Homo sapiens ATP5F1D – ATP synthase F(1) complex subunit delta, mitochondrial [P30049] (entries 1 to 254 of 1019)

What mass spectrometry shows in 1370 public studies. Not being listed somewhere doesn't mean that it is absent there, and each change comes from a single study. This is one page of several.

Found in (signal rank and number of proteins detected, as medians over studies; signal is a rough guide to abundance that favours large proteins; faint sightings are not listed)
• right ventricle myocardium — rank 27 of 2600 (1 study)
• substantia nigra — rank 67 of 4800 (3 studies, 40 to 120)
• colon goblet cells — rank 87 of 6800 (1 study)
• interventricular septum — rank 89 of 5400 (1 study)
• right atrial appendage — rank 87 of 3900 (1 study)
• jejunal enterocytes — rank 120 of 6200 (1 study)
• amniotic fluid cells — rank 83 of 2700 (1 study)
• jejunal enteroids — rank 150 of 6700 (1 study)
• patient-derived glioblastoma cells — rank 120 of 4100 (1 study)
• teratoma — rank 120 of 3400 (1 study)
• germinal vesicle oocytes — rank 160 of 6000 (1 study)
• Purkinje cells — rank 130 of 3400 (1 study)
• telencephalic organoids — rank 170 of 5900 (1 study)
• left ventricle — rank 160 of 5000 (5 studies, 97 to 260)
• HepaRG cells — rank 110 of 2200 (3 studies, 100 to 350)
• sensorimotor cortex — rank 140 of 3200 (1 study)
• induced hepatocytes — rank 180 of 5900 (1 study)
• 2-cell embryo — rank 190 of 6100 (1 study)
• myocardium — rank 140 of 2800 (1 study)
• intrahepatic cholangiocarcinoma cell lines — rank 130 of 2700 (1 study)
• gingival epithelial cells — rank 90 of 1100 (1 study)
• HMy2.C1R cells — rank 240 of 7700 (1 study)
• transplanted colon organoids — rank 190 of 4700 (1 study)
• occipital artery — rank 180 of 4200 (1 study)
• MEG-01 cells — rank 240 of 7300 (2 studies, 220 to 270)
• colorectal adenoma — rank 210 of 5200 (2 studies, 160 to 260)
• middle temporal gyrus — rank 170 of 3200 (1 study)
• soleus muscle — rank 210 of 4700 (2 studies, 120 to 300)
• cardiac microtissue — rank 180 of 3300 (1 study)
• HEK293 Flp-In cells — rank 280 of 8400 (1 study)
• leukemic stem/progenitor cells — rank 280 of 7800 (1 study)
• duodenum — rank 120 of 1300 (2 studies, 96 to 140)
• SW1463 cells — rank 310 of 8600 (1 study)
• cardiac organoids — rank 240 of 5200 (2 studies, 240 to 250)
• mobilized peripheral blood CD34+ cells — rank 310 of 8300 (1 study)
• heart — rank 170 of 2400 (6 studies, 25 to 240)
• liver metastasis — rank 300 of 7000 (1 study)
• heart left ventricle — rank 200 of 3100 (5 studies, 89 to 1500)
• motor cortex — rank 200 of 3000 (1 study)
• temporal cortex — rank 260 of 4800 (2 studies, 240 to 270)
• skin tumor — rank 300 of 6500 (1 study)
• iPSC-derived dopaminergic neurons — rank 360 of 8800 (1 study)
• OMM2.5 cells — rank 220 of 3400 (1 study)
• Huh7 xenograft tumor (Homo sapiens with Mus musculus) — rank 260 of 4400 (1 study)
• HFF-1 cells (Homo sapiens with Monkeypox virus) — rank 220 of 3000 (1 study)
• jejunal mucosa — rank 320 of 6400 (1 study)
• CuFi-5 cells — rank 250 of 3700 (1 study)
• NCI-H23 cells — rank 310 of 5400 (2 studies, 280 to 330)
• bile duct — rank 220 of 2800 (2 studies, 140 to 300)
• rectal cancer — rank 260 of 4000 (1 study)
• prefrontal cortex — rank 300 of 5000 (2 studies, 250 to 340)
• H1975 cells — rank 230 of 3000 (1 study)
• OVSAHO cells — rank 310 of 5000 (1 study)
• A549-ACE2 cells (Homo sapiens with Severe acute respiratory syndrome-related coronavirus) — rank 330 of 5700 (1 study)
• brain parenchyma — rank 100 of 570 (1 study)
• skin-derived mast cells — rank 280 of 4100 (1 study)
• dentate gyrus — rank 310 of 4900 (1 study)
• PSN1 cells — rank 420 of 8900 (1 study)
• blastocyst — rank 340 of 5800 (1 study)
• right atrium — rank 330 of 5200 (2 studies, 300 to 360)
• amygdala — rank 190 of 1700 (1 study)
• neural retina — rank 130 of 810 (1 study)
• A2780 cells — rank 410 of 7300 (3 studies, 270 to 530)
• pluripotent stem cells — rank 360 of 5600 (1 study)
• HEL cells — rank 350 of 5500 (1 study)
• SK-MEL-147 cells — rank 430 of 8000 (1 study)
• VL-17A cells — rank 380 of 6100 (1 study)
• cerebral cortex — rank 330 of 4600 (6 studies, 160 to 1500)
• left ventricle myocardium — rank 260 of 2700 (3 studies, 16 to 400)
• HGEK-16 gingival keratinocytes — rank 290 of 3100 (1 study)
• pheochromocytoma cells — rank 310 of 3600 (1 study)
• cholangiocytes — rank 450 of 7500 (1 study)
• temporal artery — rank 340 of 4200 (1 study)
• SK-BR-3 cells — rank 400 of 5600 (3 studies, 150 to 3900)
• alveolar type 2 epithelial cells — rank 270 of 2600 (1 study)
• parietal cortex — rank 320 of 3700 (1 study)
• HGEK-16 gingival keratinocytes (Homo sapiens with Aggregatibacter aphrophilus) — rank 310 of 3300 (1 study)
• Huh7 cells — rank 450 of 7000 (12 studies, middle half 410 to 810)
• MV4-11 cells — rank 430 of 6300 (6 studies, 300 to 1100)
• A431 cells — rank 490 of 7900 (3 studies, 470 to 530)
• left atrium — rank 400 of 5300 (1 study)
• A375R cells — rank 420 of 5600 (1 study)
• H1299 cells — rank 470 of 7300 (3 studies, 310 to 930)
• NCI-H1975 cells — rank 500 of 7900 (1 study)
• prostate cancer cells — rank 480 of 7100 (3 studies, 140 to 1100)
• colon mucosa — rank 370 of 4200 (3 studies, 360 to 430)
• SK-MEL-2 cells — rank 460 of 6600 (1 study)
• high-grade glioma — rank 340 of 3500 (2 studies, 140 to 540)
• NCI-H292 cells — rank 260 of 2000 (1 study)
• HGEK-16 gingival keratinocytes (Homo sapiens with Aggregatibacter actinomycetemcomitans) — rank 330 of 3300 (1 study)
• HMEC-1 cells — rank 340 of 3300 (1 study)
• BLM cells — rank 520 of 7700 (1 study)
• HGEK-16 gingival keratinocytes (Homo sapiens with Aggregatibacter aphrophilus with Aggregatibacter actinomycetemcomitans) — rank 340 of 3300 (1 study)
• H460 cells — rank 410 of 4800 (2 studies, 230 to 590)
• iPSC-derived midbrain dopaminergic neurons — rank 490 of 6800 (2 studies, 400 to 590)
• small intestine epithelium — rank 180 of 890 (1 study)
• Flp-In 293 cells — rank 530 of 7700 (1 study)
• H1944 cells — rank 320 of 2700 (1 study)
• brain endothelial cells — rank 570 of 8500 (1 study)
• melanoma tumor — rank 330 of 2700 (1 study)
• OPM-2 cells — rank 560 of 8100 (1 study)
• colon cancer cells — rank 490 of 6100 (1 study)
• kidney endothelial cells — rank 580 of 8500 (1 study)
• hepatocyte spheroids — rank 360 of 3200 (3 studies, 280 to 880)
• vertebra — rank 480 of 5700 (1 study)
• liver endothelial cells — rank 580 of 8400 (1 study)
• cerebellum — rank 390 of 3700 (5 studies, 100 to 690)
• EBC-1 cells — rank 450 of 5000 (2 studies, 330 to 570)
• cardiac endothelial cells — rank 590 of 8400 (1 study)
• LPS141 cells — rank 520 of 6600 (1 study)
• IGROV1 cells — rank 460 of 5200 (1 study)
• 143B cells — rank 430 of 4500 (1 study)
• Huh-7 Lunet cells — rank 330 of 2700 (1 study)
• head and neck squamous cell carcinoma tumor — rank 620 of 9200 (1 study)
• Merkel cell carcinoma xenograft tumor (Homo sapiens with Mus musculus) — rank 670 of 11000 (1 study)
• KCNR cells — rank 620 of 8700 (1 study)
• skeletal muscle organoids — rank 200 of 920 (1 study)
• colon — rank 440 of 4300 (9 studies, middle half 410 to 620)
• HMC3 cells — rank 600 of 8100 (2 studies, 500 to 710)
• thyroid gland — rank 420 of 4000 (3 studies, 120 to 530)
• skeletal muscle — rank 310 of 2100 (17 studies, middle half 200 to 460)
• lung endothelial cells — rank 620 of 8500 (1 study)
• RPMI-8226 cells — rank 470 of 4900 (3 studies, 390 to 1400)
• AML cells — rank 510 of 5700 (3 studies, 100 to 2300)
• gingival fibroblasts (Homo sapiens with Human alphaherpesvirus 1) — rank 490 of 5200 (1 study)
• OMM2.3 cells — rank 400 of 3300 (1 study)
• anterior lens capsule — rank 510 of 5500 (1 study)
• cultured adipocytes — rank 540 of 6000 (1 study)
• bone marrow leukemic blasts — rank 330 of 2200 (1 study)
• LP-1 cells — rank 640 of 8100 (1 study)
• kidney — rank 370 of 2700 (10 studies, middle half 260 to 660)
• epithelial cells — rank 380 of 2900 (1 study)
• HD-MB03 cells — rank 470 of 4300 (2 studies, 400 to 540)
• exocrine pancreas — rank 550 of 5800 (2 studies, 510 to 590)
• kidney organoids — rank 450 of 3800 (2 studies)
• intracellular in epithelial cells (Pseudomonas aeruginosa with Homo sapiens) — rank 470 of 4200 (1 study)
• gingiva — rank 280 of 1400 (1 study)
• BeWo b30 cells — rank 470 of 4000 (1 study)
• skin organoid epidermis — rank 620 of 7100 (1 study)
• LX-2 cells — rank 640 of 7300 (2 studies, 610 to 660)
• microglia — rank 640 of 7200 (1 study)
• brain — rank 500 of 4500 (4 studies, 100 to 720)
• LGG275 astrocytoma cells — rank 550 of 5300 (1 study)
• trigeminal ganglion — rank 360 of 2300 (1 study)
• MDA-MB-415 cells — rank 480 of 4000 (1 study)
• K562 cells — rank 600 of 6100 (19 studies, middle half 450 to 1500)
• endothelial colony forming cells — rank 700 of 8300 (1 study)
• Mast97 cells — rank 720 of 8700 (1 study)
• CD4+ T cells — rank 560 of 5200 (4 studies, 140 to 1200)
• A549-ACE2 cells (Homo sapiens with Severe acute respiratory syndrome coronavirus 2) — rank 570 of 5400 (2 studies, 310 to 830)
• MM.1S cells — rank 590 of 5600 (8 studies, middle half 300 to 1100)
• sperm — rank 500 of 4000 (7 studies, 210 to 1200)
• skin mast cells — rank 420 of 2900 (1 study)
• iPSC-derived cardiomyocytes — rank 610 of 6100 (6 studies, 210 to 1100)
• CaOV3 cells — rank 560 of 5000 (1 study)
• NCI-H2030 cells — rank 590 of 5600 (2 studies, 280 to 900)
• T cells — rank 430 of 3000 (5 studies, 160 to 1200)
• A549-ACE2 cells — rank 590 of 5400 (2 studies, 300 to 870)
• type 1 skeletal muscle fibers — rank 350 of 1900 (1 study)
• MAST109 cells — rank 750 of 8700 (1 study)
• hepatocyte-like cells — rank 460 of 3300 (1 study)
• HAP1 cells — rank 670 of 7000 (11 studies, middle half 380 to 1400)
• intestinal organoid monolayers (Homo sapiens with microbial community) — rank 650 of 6300 (1 study)
• spinal cord — rank 230 of 820 (1 study)
• AC16 cells — rank 660 of 6500 (2 studies, 530 to 780)
• HK-2 cells — rank 560 of 4600 (2 studies, 340 to 770)
• neural stem cells — rank 750 of 8400 (2 studies, 560 to 940)
• temporal lobe — rank 500 of 3800 (1 study)
• KURAMOCHI cells — rank 590 of 5100 (1 study)
• hippocampal graft (Homo sapiens with Mus musculus) — rank 730 of 7600 (1 study)
• NIH:OVCAR-3 cells — rank 590 of 4900 (1 study)
• metastatic tumor — rank 380 of 2100 (1 study)
• adrenal gland — rank 660 of 6300 (3 studies, 520 to 1800)
• BE(2)-C cells — rank 620 of 5400 (2 studies, 280 to 970)
• kidney cortex — rank 580 of 4600 (2 studies, 430 to 720)
• H441 cells — rank 740 of 7600 (3 studies, 490 to 900)
• OCI-AML3 cells — rank 570 of 4300 (3 studies, 480 to 1200)
• iPSC-derived cardiac cells — rank 710 of 6800 (1 study)
• blood outgrowth endothelial cells — rank 790 of 8300 (1 study)
• skin fibroblasts — rank 580 of 4400 (7 studies, 300 to 2100)
• lung adenocarcinoma cells — rank 650 of 5600 (3 studies, 490 to 670)
• adipose tissue mast cells — rank 470 of 3000 (1 study)
• bone marrow mesenchymal progenitor cells — rank 510 of 3500 (1 study)
• MCF10A cells — rank 510 of 3400 (11 studies, middle half 350 to 790)
• tonsil — rank 620 of 5000 (1 study)
• MUTZ-3 cells — rank 570 of 4200 (1 study)
• iPSC-derived podocytes — rank 520 of 3400 (1 study)
• HEK293A cells — rank 590 of 4400 (1 study)
• occipital cortex — rank 550 of 3800 (1 study)
• brain capillary — rank 180 of 390 (1 study)
• TT cells — rank 810 of 8100 (1 study)
• ES-2 cells — rank 620 of 4800 (1 study)
• CD8+ CAR-T cells — rank 720 of 6400 (1 study)
• Calu-3 cells — rank 780 of 7400 (2 studies, 560 to 1000)
• femoral artery — rank 550 of 3600 (1 study)
• HEK293 cells — rank 670 of 5500 (50 studies, middle half 400 to 930)
• MNT-1 cells — rank 690 of 5800 (2 studies, 500 to 880)
• esophagus — rank 690 of 5800 (3 studies, 270 to 1600)
• frontal cortex — rank 540 of 3500 (6 studies, 100 to 810)
• bone marrow mesenchymal stromal cells — rank 640 of 4800 (2 studies, 300 to 970)
• skeletal muscle fibers — rank 420 of 2200 (7 studies, 200 to 640)
• SU-DIPGXIII cells — rank 470 of 2600 (1 study)
• RH36 cells — rank 600 of 4300 (1 study)
• T-REx-293 cells — rank 780 of 7100 (2 studies, 380 to 1200)
• OCI-AML2 cells — rank 680 of 5200 (2 studies, 410 to 940)
• JHOC-5 cells — rank 770 of 6900 (2 studies, 620 to 930)
• type 2 skeletal muscle fibers — rank 410 of 1900 (1 study)
• EGI-1 cells — rank 720 of 5800 (1 study)
• iPSC-derived microglia — rank 660 of 4800 (4 studies, 340 to 1500)
• primary hepatocytes — rank 670 of 4900 (3 studies, 290 to 1200)
• KGN cells — rank 620 of 4100 (3 studies, 520 to 1400)
• monocyte-derived macrophages — rank 680 of 5000 (8 studies, middle half 550 to 1300)
• OV231 cells — rank 830 of 7200 (1 study)
• ileum — rank 580 of 3500 (1 study)
• SUP-T1 cells — rank 510 of 2700 (2 studies, 320 to 700)
• medulloblastoma — rank 860 of 7700 (2 studies, 820 to 900)
• monocyte-derived mature dendritic cells (Homo sapiens with Human alphaherpesvirus 2) — rank 610 of 3900 (1 study)
• subcutaneous adipose tissue — rank 550 of 3100 (4 studies, 290 to 740)
• iPS cells — rank 570 of 3400 (5 studies, 440 to 730)
• amnion — rank 460 of 2100 (1 study)
• synovial fibroblasts — rank 630 of 4100 (2 studies, 310 to 960)
• Caki-1 cells — rank 470 of 2200 (3 studies, 400 to 1100)
• HCT-15 cells — rank 770 of 5900 (2 studies, 77 to 1500)
• SK-OV-3 cells — rank 700 of 4800 (3 studies, 420 to 760)
• frontal lobe — rank 550 of 3000 (1 study)
• cerebral arteries — rank 210 of 430 (1 study)
• medulloblastoma tumor — rank 930 of 8300 (1 study)
• SeAx cells — rank 600 of 3500 (1 study)
• urinary bladder — rank 690 of 4600 (1 study)
• MOLM-13 cells — rank 780 of 5800 (3 studies, 200 to 1100)
• HepG2 cells — rank 790 of 6000 (20 studies, middle half 450 to 1300)
• SIG-M5 cells — rank 780 of 5800 (1 study)
• THP-1 cells — rank 710 of 4800 (17 studies, middle half 460 to 970)
• white matter — rank 460 of 2000 (6 studies, 260 to 3100)
• ileal surface epithelium — rank 330 of 1100 (1 study)
• iPSC-derived macrophages — rank 690 of 4500 (4 studies, 160 to 2800)
• THP-1 cells (Homo sapiens with Semliki Forest virus) — rank 720 of 4900 (1 study)
• kidney tubules — rank 730 of 5000 (1 study)
• NCI-H660 cells — rank 1000 of 9500 (1 study)
• H1688 cells — rank 480 of 2200 (1 study)
• pelvis — rank 770 of 5400 (1 study)
• LS174T cells — rank 720 of 4700 (2 studies, 650 to 780)
• HT-1080 cells — rank 850 of 6600 (4 studies, 420 to 2800)
• brain microvascular endothelial cells — rank 760 of 5300 (3 studies, 720 to 1400)
• neural progenitor cells — rank 850 of 6500 (4 studies, 400 to 1100)
• LNCaP cells — rank 810 of 6000 (7 studies, 220 to 1900)
• placenta — rank 470 of 2000 (2 studies, 380 to 570)
• DKFZ-BT66 cells — rank 810 of 5700 (1 study)
• granulosa cells — rank 670 of 4000 (4 studies, 250 to 1000)
• differentiated neurons — rank 600 of 3200 (1 study)
• iPSC-derived neural stem cells (Homo sapiens with Dengue virus) — rank 410 of 1500 (1 study)
• neurons — rank 810 of 5800 (1 study)
• acute myeloid leukemia cells — rank 710 of 4300 (1 study)
• OCI-AML5 cells — rank 830 of 5900 (1 study)